## Sus scrofa GLIPR2 GLI pathogenesis related 2 [A0A5G2QA01]

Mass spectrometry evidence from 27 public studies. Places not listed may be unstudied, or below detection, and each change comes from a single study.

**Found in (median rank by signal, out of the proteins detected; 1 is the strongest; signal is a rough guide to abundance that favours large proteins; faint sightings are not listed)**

* blood plasma — no. 370 of 1000 (1 study)
* airway leukocytes — no. 670 of 2400 (1 study)
* pancreatic ductal organoids — no. 1300 of 8300 (1 study)
* lung — no. 1000 of 4600 (1 study)
* glomerulus — no. 590 of 1400 (1 study)
* longissimus dorsi muscle — no. 1400 of 5100 (1 study)
* breast — no. 950 of 2200 (1 study)
* sperm — no. 900 of 1800 (1 study)
* caudate nucleus — no. 1600 of 5100 (1 study)
* stomach fundus — no. 1100 of 2400 (1 study)
* lung lower lobe — no. 1300 of 3200 (1 study)
* lung — no. 1500 of 4200 (2 studies, 1400 to 1600)
* granulosa cells — no. 1300 of 3100 (1 study)
* vocal fold — no. 970 of 1600 (1 study)
* lung upper lobe — no. 1400 of 2900 (1 study)
* artery — no. 1300 of 2100 (1 study)
* peripheral blood mononuclear cells — no. 1500 of 2800 (1 study)
* endometrium — no. 2100 of 5100 (1 study)
* IPEC-J2 cells (Sus scrofa with Salmonella enterica) — no. 1400 of 2100 (1 study)
* anterior pituitary cells — no. 2500 of 6400 (1 study)
* stomach pylorus — no. 1900 of 3000 (1 study)
* ileum — no. 1900 of 3300 (1 study)
* jejunum — no. 2200 of 3500 (1 study)
* cecum — no. 2200 of 3500 (1 study)
* proximal colon — no. 2300 of 3500 (1 study)
* cerebral cortex — no. 2800 of 4600 (1 study)
* pancreas — no. 3800 of 6500 (2 studies, 3400 to 4200)
* liver — no. 3900 of 5600 (1 study)

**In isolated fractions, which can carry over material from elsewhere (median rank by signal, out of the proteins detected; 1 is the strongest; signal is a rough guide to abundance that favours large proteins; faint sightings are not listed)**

* seminal plasma, extracellular vesicles — no. 78 of 1500 (4 studies, 50 to 100)
* stomach, extracellular matrix — no. 110 of 560 (1 study)
* gastric parietal cells, tubulovesicles — no. 270 of 2400 (1 study)
* gastric parietal cells, stimulation-associated vesicles — no. 400 of 2400 (1 study)

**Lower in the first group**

* 6 months vs 0 months old, small-body Lijiang pigs — longissimus dorsi muscle of small-body Lijiang pigs — 2.2x (n=3)